# Acute auxin-induced Sac1 degradation in human A431 cells: 3 h cvxIAA versus DMSO

Sac1 (SACM1L) is an ER-resident phosphatase that removes phosphate from phosphatidylinositol 4-phosphate (PI4P). This keeps PI4P low and drives lipid exchange at contacts between the ER and the trans-Golgi network. A431 cells carrying a Sac1 degron were treated for 3 hours with the auxin analogue cvxIAA, which triggers rapid proteasomal destruction of Sac1, or with DMSO vehicle. Whole-cell proteomes were then compared.

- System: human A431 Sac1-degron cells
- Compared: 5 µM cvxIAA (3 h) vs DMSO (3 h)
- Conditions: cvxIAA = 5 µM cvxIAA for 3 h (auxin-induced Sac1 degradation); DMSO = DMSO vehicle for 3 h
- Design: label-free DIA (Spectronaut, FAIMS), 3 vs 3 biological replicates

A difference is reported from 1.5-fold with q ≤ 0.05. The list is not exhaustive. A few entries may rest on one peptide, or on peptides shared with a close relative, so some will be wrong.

Of 8017 proteins compared, 7 were higher and 8 lower in “cvxIAA” than in “DMSO”.

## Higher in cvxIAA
gene,protein,factor,replicates agreeing
MITF,Microphthalmia-associated transcription factor,5.9×,3/3
OSBP,Oxysterol-binding protein 1,3.9×,3/3
OSBP2,Oxysterol-binding protein 2,3.1×,3/3
TFE3,Transcription factor E3,3.1×,3/3
CERT1,Ceramide transfer protein,2.8×,3/3
FAM114A2,Protein FAM114A2,2.1×,3/3
FYCO1,FYVE and coiled-coil domain-containing protein 1,2×,3/3

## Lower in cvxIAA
symbol,protein name,factor,replicates agreeing
SCYL3,Protein-associating with the carboxyl-terminal domain of ezrin,3.3×,3/3
GOLM1,Golgi membrane protein 1,3.1×,3/3
GCC1,GRIP and coiled-coil domain-containing protein 1,3.1×,3/3
GOPC,Golgi-associated PDZ and coiled-coil motif-containing protein,2.9×,3/3
ACBD3,Golgi resident protein GCP60,2.4×,3/3
GCC2,GRIP and coiled-coil domain-containing protein 2,2.1×,3/3
GOLGA4,Golgin subfamily A member 4,1.9×,3/3

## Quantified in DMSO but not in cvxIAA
gene name,protein,replicates detected
MANEA,"Glycoprotein endo-alpha-1,2-mannosidase",3/3

The proteins that fall are largely Golgi components, including the trans-Golgi golgins GCC1, GCC2 and GOLGA4, along with GOPC, ACBD3 and GOLM1, which fits the Golgi fragmentation expected after Sac1 loss. The PI4P-binding lipid transfer proteins OSBP, OSBP2 and CERT1 rise, as do the lysosome-regulating transcription factors MITF and TFE3. Sac1 itself did not show a measurable decrease in this table, so its depletion rests on the experimental design and not on this measurement.